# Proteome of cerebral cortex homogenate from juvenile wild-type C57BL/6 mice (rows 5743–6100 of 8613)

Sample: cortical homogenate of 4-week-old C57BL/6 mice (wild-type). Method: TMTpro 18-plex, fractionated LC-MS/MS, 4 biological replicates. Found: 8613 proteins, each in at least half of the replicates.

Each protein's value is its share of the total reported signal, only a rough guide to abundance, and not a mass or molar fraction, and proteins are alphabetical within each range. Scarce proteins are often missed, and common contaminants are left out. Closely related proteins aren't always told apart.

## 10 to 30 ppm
gene name,description
2410002F23Rik,RIKEN cDNA 2410002F23 gene
4933434E20Rik,Protein C1orf43 homolog
Abca9,ATP-binding cassette sub-family A member 9
Abcg1,ATP-binding cassette sub-family G member 1
Abhd17c,Alpha/beta hydrolase domain-containing protein 17C
Acad12,"Acyl-Coenzyme A dehydrogenase family, member 12"
Ace2,Angiotensin-converting enzyme 2
Actl6a,Actin-like protein 6A
Adam15,Disintegrin and metalloproteinase domain-containing protein 15
Adcy6,Adenylate cyclase type 6
Adhfe1,"Hydroxyacid-oxoacid transhydrogenase, mitochondrial"
Adra2a,Alpha-2A adrenergic receptor
Aff4,AF4/FMR2 family member 4
Afm,Afamin
Aga,N(4)-(beta-N-acetylglucosaminyl)-L-asparaginase
Agt,Angiotensinogen
Amn1,Protein AMN1 homolog
Amz2,Archaemetzincin-2
Ankrd13a,Ankyrin repeat domain-containing protein 13A
Ankrd33b,Ankyrin repeat domain-containing protein 33B
Apoc1,Apolipoprotein C-I
Arel1,Apoptosis-resistant E3 ubiquitin protein ligase 1
Arhgef28,Rho guanine nucleotide exchange factor 28
Ark2n,Protein ARK2N
Arl6ip1,ADP-ribosylation factor-like protein 6-interacting protein 1
Armc9,LisH domain-containing protein ARMC9
Asb13,Ankyrin repeat and SOCS box protein 13
Atp23,Mitochondrial inner membrane protease ATP23 homolog
Atpaf2,ATP synthase mitochondrial F1 complex assembly factor 2
Atxn1,Ataxin-1
AW209491,UPF0415 protein C7orf25 homolog
Azi2,5-azacytidine-induced protein 2
Bloc1s1,Biogenesis of lysosome-related organelles complex 1 subunit 1
Bmerb1,bMERB domain-containing protein 1
Bnip3,BCL2/adenovirus E1B 19 kDa protein-interacting protein 3
Bop1,Ribosome biogenesis protein BOP1
Brd3,Bromodomain-containing protein 3
Brinp3,BMP/retinoic acid-inducible neural-specific protein 3
Bscl2,Seipin
Btaf1,B-TFIID TATA-box binding protein associated factor 1
Bud31,Protein BUD31 homolog
Ca10,Carbonic anhydrase-related protein 10
Cachd1,VWFA and cache domain-containing protein 1
Cavin3,Caveolae-associated protein 3
Cbln1,Cerebellin-1
Cbx1,Chromobox protein homolog 1
Ccdc12,Coiled-coil domain-containing protein 12
Ccdc134,Coiled-coil domain-containing protein 134
Ccdc97,Coiled-coil domain-containing protein 97
Ccn2,CCN family member 2
Ccnk,Cyclin-K
Cd44,CD44 antigen
Cd93,Complement component C1q receptor
Cdh18,Cadherin 18
Cdh5,Cadherin-5
Cdk5r1,Cyclin-dependent kinase 5 activator 1
Cdk9,Cyclin-dependent kinase 9
Cfap298,Cilia- and flagella-associated protein 298
Chchd10,Coiled-coil-helix-coiled-coil-helix domain containing 10
Chchd7,Coiled-coil-helix-coiled-coil-helix domain-containing protein 7
Chrm1,Muscarinic acetylcholine receptor M1
Chrm3,Muscarinic acetylcholine receptor M3
Cldnd1,Claudin domain-containing protein 1
Clptm1l,Lipid scramblase CLPTM1L
Cnn2,Calponin-2
Coa3,"Cytochrome c oxidase assembly factor 3 homolog, mitochondrial"
Coq3,"Ubiquinone biosynthesis O-methyltransferase, mitochondrial"
Cox17,Cytochrome c oxidase copper chaperone
Cpsf4,Cleavage and polyadenylation specificity factor subunit 4
D8Ertd738e,Leydig cell tumor 10 kDa protein homolog
Dad1,Dolichyl-diphosphooligosaccharide--protein glycosyltransferase subunit DAD1
Dapk3,Death-associated protein kinase 3
Ddx47,Probable ATP-dependent RNA helicase DDX47
Dennd6a,Protein DENND6A
Dennd6b,Protein DENND6B
Deptor,DEP domain-containing mTOR-interacting protein
Dhfr,Dihydrofolate reductase
Diablo,Diablo IAP-binding mitochondrial protein
Dicer1,Endoribonuclease Dicer
Dnttip2,Deoxynucleotidyltransferase terminal-interacting protein 2
Dstyk,Dual serine/threonine and tyrosine protein kinase
Dtnb,Dystrobrevin beta
Ebna1bp2,Probable rRNA-processing protein EBP2
Ehhadh,Peroxisomal bifunctional enzyme
Eif4enif1,Eukaryotic translation initiation factor 4E transporter
Enpp1,Ectonucleotide pyrophosphatase/phosphodiesterase family member 1
Entpd6,Ectonucleoside triphosphate diphosphohydrolase 6
Entrep2,Protein ENTREP2
Epha6,Ephrin type-A receptor 6
Eps8l2,Epidermal growth factor receptor kinase substrate 8-like protein 2
Evi2a,Protein EVI2A
Exosc2,Exosome complex component RRP4
Exosc6,Exosome complex component MTR3
Fads2,Acyl-CoA 6-desaturase
Fam219a,Protein FAM219A
Farp2,"FERM, ARHGEF and pleckstrin domain-containing protein 2"
Fbn1,Fibrillin-1
Fem1aa/Fem1al,Protein fem-1 homolog A-A
Fgfr3,Fibroblast growth factor receptor 3
Fhip2b,FHF complex subunit HOOK-interacting protein 2B
Fip1l1,Pre-mRNA 3'-end-processing factor FIP1
Fmo5,Flavin-containing monooxygenase 5
Foxk2,Forkhead box protein K2
Frs3,Fibroblast growth factor receptor substrate 3
Ftsj3,pre-rRNA 2'-O-ribose RNA methyltransferase FTSJ3
Fuom,Fucose mutarotase
Gabra5,Gamma-aminobutyric acid receptor subunit alpha-5
Gdpd5,Glycerophosphodiester phosphodiesterase domain-containing protein 5
Ghdc,GH3 domain-containing protein
Gls2,"Glutaminase liver isoform, mitochondrial"
Gng11,Guanine nucleotide-binding protein G(I)/G(S)/G(O) subunit gamma-11
Gnl3,Guanine nucleotide-binding protein-like 3
Gosr2,Golgi SNAP receptor complex member 2
Gpr89,Golgi pH regulator
Grwd1,Glutamate-rich WD repeat-containing protein 1
Gtf2a2/Ankrd11,Transcription initiation factor IIA subunit 2
Gtf2h4,General transcription factor IIH subunit 4
Hcn3,Potassium/sodium hyperpolarization-activated cyclic nucleotide-gated channel 3
Heca,"Hdc homolog, cell cycle regulator"
Hhatl,Protein-cysteine N-palmitoyltransferase HHAT-like protein
Hk2,Hexokinase-2
Hmgcr,3-hydroxy-3-methylglutaryl-coenzyme A reductase
Hmgn2,Non-histone chromosomal protein HMG-17
Hopx,Homeodomain-only protein
Hs6st1,Heparan-sulfate 6-O-sulfotransferase 1
Hspb8,Heat shock protein beta-8
Hypk,Huntingtin-interacting protein K
Ift74,Intraflagellar transport protein 74 homolog
Igsf1,Immunoglobulin superfamily member 1
Ikbkg,NF-kappa-B essential modulator
Il6st,Interleukin-6 receptor subunit beta
Insyn2a,Inhibitory synaptic factor 2A
IntS13,Integrator complex subunit 13
Ints7,Integrator complex subunit 7
Ipo13,Importin-13
Irgm1,Immunity-related GTPase family M protein 1
Itgb1bp1,Integrin beta-1-binding protein 1
Itih2,Inter-alpha-trypsin inhibitor heavy chain H2
Ivns1abp,Influenza virus NS1A-binding protein homolog
Iws1,Protein IWS1 homolog
Jagn1,Protein jagunal homolog 1
Kbtbd7,Kelch repeat and BTB (POZ) domain containing 7
Kcmf1,E3 ubiquitin-protein ligase KCMF1
Kcnab3,Voltage-gated potassium channel subunit beta-3
Khk,Ketohexokinase
Klhl11,Kelch-like protein 11
Krit1,Krev interaction trapped protein 1
Kxd1,KxDL motif-containing protein 1
Lifr,Leukemia inhibitory factor receptor
Limk2,LIM domain kinase 2
Lmf2,Lipase maturation factor 2
Lrrc20,Leucine-rich repeat-containing protein 20
Lrrn1,Leucine-rich repeat neuronal protein 1
Luzp2,Leucine zipper protein 2
Lyar,Cell growth-regulating nucleolar protein
Lypd1,Ly6/PLAUR domain-containing protein 1
Man1b1,"Endoplasmic reticulum mannosyl-oligosaccharide 1,2-alpha-mannosidase"
Map2k5,Dual specificity mitogen-activated protein kinase kinase 5
Map4k2,Mitogen-activated protein kinase kinase kinase kinase 2
Mapda,N6-Methyl-AMP deaminase
Mblac1,Metallo-beta-lactamase domain-containing protein 1
Mcee,"Methylmalonyl-CoA epimerase, mitochondrial"
Mef2c,Myocyte-specific enhancer factor 2C
Mocs1,Molybdenum cofactor biosynthesis protein 1
Moxd1,DBH-like monooxygenase protein 1
Mrm3,"rRNA methyltransferase 3, mitochondrial"
Mrpl14,Large ribosomal subunit protein uL14m
Mrpl32,Large ribosomal subunit protein bL32m
Mrps16,Small ribosomal subunit protein bS16m
Mrps28,Small ribosomal subunit protein bS1m
Msh6,DNA mismatch repair protein Msh6
Mt2,Metallothionein-2
Mtg1,Mitochondrial ribosome-associated GTPase 1
Mtrfr,Mitochondrial translation release factor in rescue
Naa20,N-alpha-acetyltransferase 20
Naaa,N-acylethanolamine-hydrolyzing acid amidase
Nadk,NAD kinase
Ncbp2as2,Ncbp2 antisense 2 (head to head)
Ndfip1,NEDD4 family-interacting protein 1
Ndufaf3,NADH dehydrogenase [ubiquinone] 1 alpha subcomplex assembly factor 3
Necab3,N-terminal EF-hand calcium-binding protein 3
Nectin2,Nectin-2
Nelfcd,Negative elongation factor D
Nfkb1,Nuclear factor NF-kappa-B p105 subunit
Nfx1,Transcriptional repressor NF-X1
Nifk,MKI67 FHA domain-interacting nucleolar phosphoprotein
Nipal3,NIPA-like protein 3
Nmd3,60S ribosomal export protein NMD3
Noa1,Nitric oxide-associated protein 1
Nol6,Nucleolar protein 6
Nop16,Nucleolar protein 16
Nosip,Nitric oxide synthase-interacting protein
Nprl3,GATOR1 complex protein NPRL3
Nrip3,Nuclear receptor-interacting protein 3
Nrm,Nurim
Nubp1,Cytosolic Fe-S cluster assembly factor NUBP1
Nudt19,Acyl-coenzyme A diphosphatase NUDT19
Nudt7,Peroxisomal coenzyme A diphosphatase NUDT7
Nudt8,Mitochondrial coenzyme A diphosphatase NUDT8
Nup43,Nucleoporin Nup43
Osbpl7,Oxysterol-binding protein
Ostm1,Osteopetrosis-associated transmembrane protein 1
Pag1,Phosphoprotein associated with glycosphingolipid-enriched microdomains 1
Panx2,Pannexin-2
Paqr4,Progestin and adipoQ receptor family member 4
Pard3,Partitioning defective 3 homolog
Pcbd1,Pterin-4-alpha-carbinolamine dehydratase
Pcbp4,Poly(rC)-binding protein 4
Pcdhga11,Protocadherin gamma A11
Pcdhga12,Protocadherin gamma A12
Pcf11,Pre-mRNA cleavage complex 2 protein Pcf11
Pdcd11,Protein RRP5 homolog
Pde8a,"High affinity cAMP-specific and IBMX-insensitive 3',5'-cyclic phosphodiesterase 8A"
Pdgfra,Platelet-derived growth factor receptor alpha
Pdlim7,PDZ and LIM domain protein 7
Pdzd11,PDZ domain-containing protein 11
Peg3,Paternally-expressed gene 3 protein
Phf20l1,PHD finger protein 20-like protein 1
Phlda1,Pleckstrin homology-like domain family A member 1
Pih1d1,PIH1 domain-containing protein 1
Pip4p1,"Type 1 phosphatidylinositol 4,5-bisphosphate 4-phosphatase"
Pir,Pirin
Plekhd1,Pleckstrin homology domain-containing family D member 1
Pllp,Plasmolipin
Plxdc1,Plexin domain-containing protein 1
Pnisr,Arginine/serine-rich protein PNISR
Pnkd,Probable thioesterase PNKD
Polr2l,"DNA-directed RNA polymerases I, II, and III subunit RPABC5"
Polr2m,DNA-directed RNA polymerase II subunit GRINL1A
Polr3b,DNA-directed RNA polymerase III subunit RPC2
Ppip5k2,Inositol hexakisphosphate and diphosphoinositol-pentakisphosphate kinase 2
Ppwd1,Peptidylprolyl isomerase domain and WD repeat-containing protein 1
Prorp,Mitochondrial ribonuclease P catalytic subunit
Prpf38b,Pre-mRNA-splicing factor 38B
Prr7,Proline-rich protein 7
Ptbp3,Polypyrimidine tract-binding protein 3
Ptdss2,Phosphatidylserine synthase 2
Ptpdc1,Protein tyrosine phosphatase domain-containing protein 1
Ptpru,Receptor-type tyrosine-protein phosphatase U
Pum2,Pumilio homolog 2
Pwp1,Periodic tryptophan protein 1 homolog
Pxmp2,Peroxisomal membrane protein 2
Rab26,Ras-related protein Rab-26
Rab28,Ras-related protein Rab-28
Rac3,Ras-related C3 botulinum toxin substrate 3
Rap2c,Ras-related protein Rap-2c
Rapgef5,Rap guanine nucleotide exchange factor 5
Rbfa,"Putative ribosome-binding factor A, mitochondrial"
Rbm27,RNA-binding protein 27
Rcsd1,CapZ-interacting protein
Rdh11,Retinol dehydrogenase 11
Retreg3,Reticulophagy regulator 3
Rfc2,Replication factor C subunit 2
Rgs3,Regulator of G-protein signaling 3
Rhbdf1,Inactive rhomboid protein 1
Rnf114,E3 ubiquitin-protein ligase RNF114
Rnf170,E3 ubiquitin-protein ligase RNF170
Rnf185,E3 ubiquitin-protein ligase RNF185
Rngtt,mRNA-capping enzyme
Rpl37,Large ribosomal subunit protein eL37
Rprd1b,Regulation of nuclear pre-mRNA domain-containing protein 1B
Rrm2b,Ribonucleoside-diphosphate reductase subunit M2 B
Rrp9,U3 small nucleolar RNA-interacting protein 2
Rrs1,Ribosome biogenesis regulatory protein homolog
Rtl8b,CAAX box 1 homolog A (Human)
Rwdd4,RWD domain-containing protein 4
Scly,Selenocysteine lyase
Scrn2,Secernin-2
Sdhaf4,"Succinate dehydrogenase assembly factor 4, mitochondrial"
Sema4c,Semaphorin-4C
Serinc3,Serine incorporator 3
Serinc5,Serine incorporator 5
Setdb1,Histone-lysine N-methyltransferase SETDB1
Sf3b4,Splicing factor 3B subunit 4
Sgsm2,Small G protein signaling modulator 2
Sik2,Serine/threonine-protein kinase SIK2
Slc16a7,Monocarboxylate transporter 2
Slc23a2,Solute carrier family 23 member 2
Slc25a53,"Solute carrier family 25, member 53"
Slc35f3,Solute carrier family 35 member F3
Slc35f6,Solute carrier family 35 member F6
Slc39a7,Zinc transporter SLC39A7
Slc43a2,Large neutral amino acids transporter small subunit 4
Slc5a3,Sodium/myo-inositol cotransporter
Slc6a4,Sodium-dependent serotonin transporter
Smg9,Nonsense-mediated mRNA decay factor SMG9
Smurf2,E3 ubiquitin-protein ligase SMURF2
Snrpd1,Small nuclear ribonucleoprotein Sm D1
Snupn,Snurportin-1
Snx33,Sorting nexin-33
Spcs1,Signal peptidase complex subunit 1
Spred3,"Sprouty-related, EVH1 domain-containing protein 3"
Spryd3,SPRY domain containing 3
Sra1,Steroid receptor RNA activator 1
Srsf12,Serine and arginine-rich splicing factor 12
St7,Suppressor of tumorigenicity 7 protein
Stac2,SH3 and cysteine-rich domain-containing protein 2
Stag1,Cohesin subunit SA-1
Stard3,StAR-related lipid transfer protein 3
Stmn4,Stathmin-4
Stom,Stomatin
Sts,Steryl-sulfatase
Suco,SUN domain-containing ossification factor
Svil,Supervillin
Syndig1,Synapse differentiation-inducing gene protein 1
Syt13,Synaptotagmin-13
Tbc1d20,TBC1 domain family member 20
Tbc1d4,TBC1 domain family member 4
TCAIM,"T-cell activation inhibitor, mitochondrial"
Tcf4,Transcription factor 4
Tfb1m,"Dimethyladenosine transferase 1, mitochondrial"
Thoc3,THO complex subunit 3
Thra,Thyroid hormone receptor alpha
Timm17b,Mitochondrial import inner membrane translocase subunit Tim17-B
Tlnrd1,Talin rod domain-containing protein 1
Tm7sf2,Delta(14)-sterol reductase TM7SF2
Tmeff2,Tomoregulin-2
Tmem160,Transmembrane protein 160
Tmem181a,Transmembrane protein 181A
Tmem198,Transmembrane protein 198
Tmem209,Transmembrane protein 209
Tmem237,Transmembrane protein 237
Tmem38a,Trimeric intracellular cation channel type A
Tnfaip8l3,Tumor necrosis factor alpha-induced protein 8-like protein 3
Tnks,Poly [ADP-ribose] polymerase tankyrase-1
Tpgs1,Tubulin polyglutamylase complex subunit 1
Trim36,E3 ubiquitin-protein ligase Trim36
Tspyl5,Testis-specific Y-encoded-like protein 5
Ttbk2,Tau-tubulin kinase 2
Ttc21b,Tetratricopeptide repeat protein 21B
Ttc8,Tetratricopeptide repeat protein 8
Ttyh2,Protein tweety homolog 2
Tusc2,Tumor suppressor candidate 2
Txndc15,Thioredoxin domain-containing protein 15
Ube2a,Ubiquitin-conjugating enzyme E2 A
Ugdh,UDP-glucose 6-dehydrogenase
Unk,RING finger protein unkempt homolog
Upp1,Uridine phosphorylase 1
Usp12,Ubiquitin carboxyl-terminal hydrolase 12
Vangl2,Vang-like protein 2
Vav3,Guanine nucleotide exchange factor VAV3
Vtn,Vitronectin
Vxn,Vexin
Wdr19,WD repeat-containing protein 19
Wdr35,WD repeat-containing protein 35
Wipi1,WD repeat domain phosphoinositide-interacting protein 1
Wls,Protein wntless homolog
Xpo6,Exportin-6
Xrcc1,DNA repair protein XRCC1
Ydjc,Carbohydrate deacetylase
Zdhhc17,Palmitoyltransferase ZDHHC17
Zfand2b,AN1-type zinc finger protein 2B
Zfyve27,Protrudin
Zmiz1/Zmiz2,Zinc finger MIZ domain-containing protein 1
Zmym2,Zinc finger MYM-type protein 2
Zmynd11,Zinc finger MYND domain-containing protein 11
Zng1,Zinc-regulated GTPase metalloprotein activator 1
Zscan26,Zinc finger and SCAN domain-containing protein 26